**Amino acids and organic acids in normal human lung fibroblasts by GC-MS**

Normal human lung fibroblasts were grown in culture and their amino acids and small organic acids measured by gas chromatography-mass spectrometry. The study is especially interested in alpha-ketoglutarate (2-oxoglutarate), the TCA cycle intermediate made from glutamate. Alpha-ketoglutarate is also a required cofactor for collagen-modifying prolyl hydroxylases and for many demethylases.

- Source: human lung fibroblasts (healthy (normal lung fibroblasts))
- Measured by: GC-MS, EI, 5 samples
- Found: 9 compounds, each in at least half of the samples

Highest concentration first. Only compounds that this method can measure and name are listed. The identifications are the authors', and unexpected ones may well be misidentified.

- Glutamine
- Aspartic acid
- Glutamic acid
- Fumaric acid
- Pyruvic acid
- Alanine
- Lactic acid
- 2-Oxoglutaric acid
- Oxaloacetic acid

Glutamine, which culture media supply in large amounts, is the most abundant metabolite, followed by aspartate and glutamate. 2-Oxoglutaric acid is present at a much lower level than glutamate, its direct precursor. Oxaloacetate is chemically unstable, so its measured level is approximate.